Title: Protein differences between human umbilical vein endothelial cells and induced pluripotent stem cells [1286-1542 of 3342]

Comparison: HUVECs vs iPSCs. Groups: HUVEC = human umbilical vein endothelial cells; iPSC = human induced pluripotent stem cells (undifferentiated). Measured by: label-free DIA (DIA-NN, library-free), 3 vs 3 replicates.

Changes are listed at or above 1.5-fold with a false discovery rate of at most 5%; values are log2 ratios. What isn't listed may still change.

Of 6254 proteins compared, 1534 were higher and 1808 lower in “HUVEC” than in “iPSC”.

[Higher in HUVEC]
E3 ubiquitin-protein ligase NEDD4 (NEDD4): +2.5; Uridine diphosphate glucose pyrophosphatase NUDT14 (NUDT14): +2.5; Secernin-3 (SCRN3): +2.5; Phospholipid-transporting ATPase ABCA3 (ABCA3): +2.5; Inverted formin-2 (INF2): +2.5; E3 ubiquitin-protein ligase RNF149 (RNF149): +2.5; Tectonin beta-propeller repeat-containing protein 1 (TECPR1): +2.5; COP9 signalosome complex subunit 7a (COPS7A): +2.5; F-BAR and double SH3 domains protein 1 (FCHSD1): +2.5; Endogenous retrovirus group K member 7 Pol protein (ERVK-7/ERVK-19): +2.5; Persulfide dioxygenase ETHE1, mitochondrial (ETHE1): +2.5; Atlastin-3 (ATL3): +2.5; Bridging integrator 3 (BIN3): +2.5; Integrin beta-1 (ITGB1): +2.5; Pleckstrin homology-like domain family B member 1 (PHLDB1): +2.5; Interleukin-1 receptor-associated kinase 1 (IRAK1): +2.5; Nck-associated protein 5 (NCKAP5): +2.5; UDP-glucose 4-epimerase (GALE): +2.5; Adaptin ear-binding coat-associated protein 2 (NECAP2): +2.5; Histone deacetylase 7 (HDAC7): +2.5; Collagen alpha-1(V) chain (COL5A1): +2.5; COMM domain-containing protein 2 (COMMD2): +2.5; Mitochondrial transcription rescue factor 1 (MTRES1): +2.5; Chondroitin sulfate synthase 3 (CHSY3): +2.5; Serine/threonine-protein kinase Nek6 (NEK6): +2.5; Heat shock 70 kDa protein 4L (HSPA4L): +2.5; NAD(P) transhydrogenase, mitochondrial (NNT): +2.4.
Contactin-associated protein 1 (CNTNAP1): +2.4; Cytoplasmic dynein 1 light intermediate chain 2 (DYNC1LI2): +2.4; Peroxiredoxin-like 2A (PRXL2A): +2.4; Protein THEM6 (THEM6): +2.4; Glycerol-3-phosphate dehydrogenase 1-like protein (GPD1L): +2.4; Protein S100-A13 (S100A13): +2.4; Golgi SNAP receptor complex member 2 (GOSR2): +2.4; Twinfilin-1 (TWF1): +2.4; Di-N-acetylchitobiase (CTBS): +2.4; Formylglycine-generating enzyme (SUMF1): +2.4; Palmitoyltransferase ZDHHC21 (ZDHHC21): +2.4; FH1/FH2 domain-containing protein 1 (FHOD1): +2.4; Synaptic vesicle membrane protein VAT-1 homolog (VAT1): +2.4; Ras-related protein Rab-27B (RAB27B/RAB27A): +2.4; Dedicator of cytokinesis protein 10 (DOCK10): +2.4; Gelsolin (GSN): +2.4; Zinc finger protein 185 (ZNF185): +2.4; Esterase OVCA2 (OVCA2): +2.4; Protein spire homolog 1 (SPIRE1): +2.4; Cyclin-dependent kinase 4 (CDK4): +2.4; E3 ubiquitin-protein ligase SH3RF1 (SH3RF1): +2.4; Ras suppressor protein 1 (RSU1): +2.4; Peptidyl-prolyl cis-trans isomerase C (PPIC): +2.4; PRA1 family protein 3 (ARL6IP5): +2.4; Epididymis-specific alpha-mannosidase (MAN2B2): +2.4; Spermatogenesis-associated protein 20 (SPATA20): +2.4; Diphosphoinositol polyphosphate phosphohydrolase NUDT4B (NUDT4B/NUDT4): +2.4.
Thioredoxin domain-containing protein 5 (TXNDC5): +2.4; Interferon-induced transmembrane protein 2 (IFITM2): +2.4; Endoplasmic reticulum aminopeptidase 1 (ERAP1): +2.4; Guanine nucleotide-binding protein subunit alpha-11 (GNA11): +2.4; FYVE and coiled-coil domain-containing protein 1 (FYCO1): +2.4; Unconventional myosin-Id (MYO1D): +2.4; RUN and FYVE domain-containing protein 2 (RUFY2): +2.4; Progranulin (GRN): +2.4; Protein HID1 (HID1): +2.4; Transcription factor Jun (JUN): +2.4; Interferon regulatory factor 2-binding protein 2 (IRF2BP2): +2.3; MICOS complex subunit MIC27 (APOOL): +2.3; Geranylgeranyl transferase type-2 subunit alpha (RABGGTA): +2.3; Synaptosomal-associated protein 29 (SNAP29): +2.3; Plastin-3 (PLS3): +2.3; Actin-binding LIM protein 1 (ABLIM1): +2.3; Guanylate kinase (GUK1): +2.3; Carbonyl reductase [NADPH] 3 (CBR3): +2.3; Isocitrate dehydrogenase [NAD] subunit gamma, mitochondrial (IDH3G): +2.3; 2,4-dienoyl-CoA reductase [(3E)-enoyl-CoA-producing], mitochondrial (DECR1): +2.3; Tumor necrosis factor alpha-induced protein 8-like protein 1 (TNFAIP8L1): +2.3; Acyl-coenzyme A thioesterase 9, mitochondrial (ACOT9): +2.3; Serine/threonine-protein kinase 10 (STK10): +2.3; Sorting nexin-12 (SNX12): +2.3; Interferon-induced protein with tetratricopeptide repeats 3 (IFIT3): +2.3; Transcription factor MafF (MAFF): +2.3; Cytoplasmic polyadenylation element-binding protein 4 (CPEB4/CPEB2): +2.3.
Tubulin-specific chaperone cofactor E-like protein (TBCEL): +2.3; GTP:AMP phosphotransferase AK3, mitochondrial (AK3): +2.3; Uridine phosphorylase 1 (UPP1): +2.3; Ras-related protein Ral-B (RALB): +2.3; Actin-related protein 2/3 complex subunit 5 (ARPC5): +2.3; Pleckstrin homology domain-containing family G member 5 (PLEKHG5): +2.3; Arf-GAP with SH3 domain, ANK repeat and PH domain-containing protein 2 (ASAP2): +2.3; Ubiquitin domain-containing protein 1 (UBTD1): +2.3; Galactokinase (GALK1): +2.3; Multifunctional procollagen lysine hydroxylase and glycosyltransferase LH3 (PLOD3): +2.3; ERBB receptor feedback inhibitor 1 (ERRFI1): +2.3; Myosin light polypeptide 6 (MYL6): +2.3; GDP-fucose transporter 1 (SLC35C1): +2.3; Serine protease HTRA2, mitochondrial (HTRA2): +2.2; Beta-parvin (PARVB): +2.2; Uncharacterized protein CXorf38 (CXorf38): +2.2; Protein disulfide-isomerase A5 (PDIA5): +2.2; Ras-related protein Rab-38 (RAB38/RAB32): +2.2; Ras-related protein Rab-5C (RAB5C): +2.2; Vinexin (SORBS3): +2.2; Protein adenylyltransferase SelO, mitochondrial (SELENOO): +2.2; G-protein-signaling modulator 1 (GPSM1): +2.2; Stomatin-like protein 1 (STOML1): +2.2; N-acetylneuraminate-9-phosphate synthase (NANS): +2.2; Sorting nexin-19 (SNX19): +2.2; Drebrin-like protein (DBNL): +2.2; Stomatin (STOM): +2.2.
Protein phosphatase 1 regulatory subunit 14B (PPP1R14B): +2.2; Mapk-regulated corepressor-interacting protein 1 (MCRIP1): +2.2; Regulator of G-protein signaling 19 (RGS19): +2.2; Ribosomal protein eS27-like (RPS27L): +2.2.

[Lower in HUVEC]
Activity-dependent neuroprotector homeobox protein (ADNP): -2.2; Microprocessor complex subunit DGCR8 (DGCR8): -2.2; General transcription factor 3C polypeptide 2 (GTF3C2): -2.2; Nonsense-mediated mRNA decay factor SMG5 (SMG5): -2.2; DDB1- and CUL4-associated factor 13 (DCAF13): -2.2; Methyl-CpG-binding domain protein 3 (MBD3): -2.2; [Pyruvate dehydrogenase (acetyl-transferring)] kinase isozyme 3, mitochondrial (PDK3): -2.2; MAU2 chromatid cohesion factor homolog (MAU2): -2.2; DNA ligase 3 (LIG3): -2.2; Endonuclease III-like protein 1 (NTHL1): -2.2; Protein PALS2 (PALS2): -2.2; Protein SDA1 homolog (SDAD1): -2.2; SWI/SNF-related matrix-associated actin-dependent regulator of chromatin subfamily E member 1 (SMARCE1): -2.2; WD repeat-containing protein 46 (WDR46): -2.2; Mitogen-activated protein kinase kinase kinase kinase 3 (MAP4K3): -2.2; FACT complex subunit SPT16 (SUPT16H): -2.2; PHD finger protein 23 (PHF23): -2.2; Histone H4 (H4C1): -2.2; Choline transporter-like protein 1 (SLC44A1): -2.2; Heterogeneous nuclear ribonucleoproteins C1/C2 (HNRNPC): -2.2; Protein ELYS (AHCTF1): -2.2; Basigin (BSG): -2.2; Myelin expression factor 2 (MYEF2): -2.2; Regulator of nonsense transcripts 3B (UPF3B): -2.2; Major facilitator superfamily domain-containing protein 3 (MFSD3): -2.2; Tropomyosin alpha-3 chain (TPM3): -2.2; Protein arginine N-methyltransferase 7 (PRMT7): -2.2; ATP-binding cassette sub-family C member 5 (ABCC5): -2.2.
RNA-binding motif protein, X chromosome (RBMX/RBMXL1): -2.2; GATOR2 complex protein MIOS (MIOS): -2.2; Uracil-DNA glycosylase (UNG): -2.2; Nuclear pore complex protein Nup85 (NUP85): -2.2; Protein angel homolog 2 (ANGEL2): -2.2; Serine/arginine repetitive matrix protein 1 (SRRM1): -2.2; CUGBP Elav-like family member 1 (CELF1): -2.2; Zinc finger and BTB domain-containing protein 2 (ZBTB2): -2.1; Protein kinase C iota type (PRKCI): -2.1; Tyrosine-protein phosphatase non-receptor type 2 (PTPN2): -2.1; Nesprin-2 (SYNE2): -2.1; Iron-sulfur cluster assembly 2 homolog, mitochondrial (ISCA2): -2.1; Histone-lysine N-methyltransferase NSD3 (NSD3): -2.1; Nuclear autoantigenic sperm protein (NASP): -2.1; DNA-directed RNA polymerases I, II, and III subunit RPABC3 (POLR2H): -2.1; Nucleolar protein 14 (NOP14): -2.1; 5-formyltetrahydrofolate cyclo-ligase (MTHFS): -2.1; Cyclic AMP-dependent transcription factor ATF-1 (ATF1): -2.1; Collagen alpha-1(VI) chain (COL6A1): -2.1; Mitochondrial fission process protein 1 (MTFP1): -2.1; Ubiquitin-associated domain-containing protein 2 (UBAC2): -2.1; Spectrin beta chain, non-erythrocytic 2 (SPTBN2): -2.1; Sphingosine-1-phosphate lyase 1 (SGPL1): -2.1; Trophoblast glycoprotein (TPBG): -2.1; Ubiquitin carboxyl-terminal hydrolase 11 (USP11): -2.1; Ribosome biogenesis protein BMS1 homolog (BMS1): -2.1; pre-rRNA 2'-O-ribose RNA methyltransferase FTSJ3 (FTSJ3): -2.1; DNA polymerase delta catalytic subunit (POLD1): -2.1.
U3 small nucleolar RNA-associated protein 15 homolog (UTP15): -2.1; Probable rRNA-processing protein EBP2 (EBNA1BP2): -2.1; Medium-chain specific acyl-CoA dehydrogenase, mitochondrial (ACADM): -2.1; Nucleoporin p58/p45 (NUP58): -2.1; Inositol-tetrakisphosphate 1-kinase (ITPK1): -2.1; Myb-binding protein 1A (MYBBP1A): -2.1; DNA topoisomerase 2-beta (TOP2B): -2.1; Integrator complex subunit 3 (INTS3): -2.1; U3 small nucleolar RNA-associated protein 25 homolog (UTP25): -2.1; RNA-binding protein PNO1 (PNO1): -2.1; RNA 2'-O-methyltransferase FBLL1 (FBLL1/FBL): -2.1; DNA-directed RNA polymerases I and III subunit RPAC2 (POLR1D): -2.1; Interferon-stimulated 20 kDa exonuclease-like 2 (ISG20L2): -2.1; Protein virilizer homolog (VIRMA): -2.1; WD repeat-containing protein 43 (WDR43): -2.1; Plastin-1 (PLS1): -2.1; Phosphoenolpyruvate carboxykinase [GTP], mitochondrial (PCK2): -2.1; MAP3K12-binding inhibitory protein 1 (MBIP): -2.1; 5'-nucleotidase domain-containing protein 1 (NT5DC1): -2.1; Huntingtin-interacting protein 1 (HIP1): -2.1; Atlastin-1 (ATL1): -2.1; RNA-binding protein 15 (RBM15): -2.1; U3 small nucleolar ribonucleoprotein protein IMP4 (IMP4): -2.1; RNA-binding protein 47 (RBM47): -2.1; Acetyl-CoA acetyltransferase, cytosolic (ACAT2): -2.1; Kinase D-interacting substrate of 220 kDa (KIDINS220): -2.1; WD repeat-containing protein 75 (WDR75): -2.1; Heterogeneous nuclear ribonucleoprotein L (HNRNPL): -2.0.
Transcription initiation factor TFIID subunit 5 (TAF5): -2.0; von Willebrand factor A domain-containing protein 8 (VWA8): -2.0; SWI/SNF-related matrix-associated actin-dependent regulator of chromatin subfamily B member 1 (SMARCB1): -2.0; Phosphatidylinositol 4-phosphate 5-kinase type-1 alpha (PIP5K1A): -2.0; RNA 3'-terminal phosphate cyclase-like protein (RCL1): -2.0; Ribosomal oxygenase 1 (RIOX1): -2.0; Ribosome production factor 2 homolog (RPF2): -2.0; Probable ATP-dependent RNA helicase DDX59 (DDX59): -2.0; Neutral amino acid transporter B(0) (SLC1A5): -2.0; HAUS augmin-like complex subunit 8 (HAUS8): -2.0; DNA-directed RNA polymerase I subunit RPA49 (POLR1E): -2.0; Histone deacetylase 1 (HDAC1): -2.0; Ergosterol biosynthetic protein 28 homolog (ERG28): -2.0; Palmitoyl-protein thioesterase 1 (PPT1): -2.0; Serine/threonine-protein phosphatase 4 regulatory subunit 3B (PPP4R3B/PPP4R3A): -2.0; Nuclear mitotic apparatus protein 1 (NUMA1): -2.0; Protein TASOR 2 (TASOR2): -2.0; Periodic tryptophan protein 2 homolog (PWP2): -2.0; Ribonuclease H2 subunit A (RNASEH2A): -2.0; Chromatin-remodeling ATPase INO80 (INO80): -2.0; tRNA (guanine(6)-N(2))-methyltransferase THUMP3 (THUMPD3): -2.0; Cleavage and polyadenylation specificity factor subunit 2 (CPSF2): -2.0; Arylsulfatase K (ARSK): -2.0; Lethal(2) giant larvae protein homolog 1 (LLGL1): -2.0; Protein kinase C and casein kinase substrate in neurons protein 3 (PACSIN3): -2.0; Probable ATP-dependent RNA helicase DDX27 (DDX27): -2.0; Histone H1.3 (H1-3): -2.0; CDKN2A-interacting protein (CDKN2AIP): -2.0.
Probable ATP-dependent RNA helicase DDX52 (DDX52): -2.0.

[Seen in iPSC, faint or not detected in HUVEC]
Sterile alpha motif domain-containing protein 1 (SAMD1): 3/3 replicates; Retrotransposon-derived protein PEG10 (PEG10): 3/3 replicates; Calpain-6 (CAPN6): 3/3 replicates; Plexin domain-containing protein 2 (PLXDC2): 3/3 replicates; Zinc fingers and homeoboxes protein 2 (ZHX2): 3/3 replicates; Stonin-2 (STON2): 3/3 replicates; Nuclear receptor coactivator 2 (NCOA2): 3/3 replicates; Protein FAM124A (FAM124A): 3/3 replicates; Protein NDRG2 (NDRG2): 3/3 replicates; Probable carboxypeptidase X1 (CPXM1): 3/3 replicates; ATP-dependent RNA helicase DDX25 (DDX25): 3/3 replicates; Galactose-3-O-sulfotransferase 3 (GAL3ST3): 3/3 replicates; Autism susceptibility gene 2 protein (AUTS2): 3/3 replicates; Insulin-like growth factor-binding protein-like 1 (IGFBPL1): 3/3 replicates; Centromere protein I (CENPI): 3/3 replicates; Cortactin-binding protein 2 (CTTNBP2): 3/3 replicates; Zinc finger protein GLI2 (GLI2): 3/3 replicates; Sentrin-specific protease 5 (SENP5): 3/3 replicates.
Exonuclease 1 (EXO1): 3/3 replicates; Tubulinyl-Tyr carboxypeptidase 2 (VASH2): 3/3 replicates; Tyrosine-protein phosphatase non-receptor type 21 (PTPN21): 3/3 replicates; Procollagen galactosyltransferase 2 (COLGALT2): 3/3 replicates; Kelch domain-containing protein 7A (KLHDC7A): 3/3 replicates; Protein FAM76A (FAM76A): 3/3 replicates; Protein Cripto (CRIPTO): 3/3 replicates; Sodium-coupled neutral amino acid transporter 5 (SLC38A5): 3/3 replicates; High affinity cGMP-specific 3',5'-cyclic phosphodiesterase 9A (PDE9A): 3/3 replicates; LIM domain-containing protein ajuba (AJUBA): 3/3 replicates; Erythroid differentiation-related factor 1 (EDRF1): 3/3 replicates; Holliday junction recognition protein (HJURP): 3/3 replicates; Zinc finger protein 623 (ZNF623): 3/3 replicates; Electroneutral sodium bicarbonate exchanger 1 (SLC4A8/SLC4A10/SLC4A7): 3/3 replicates.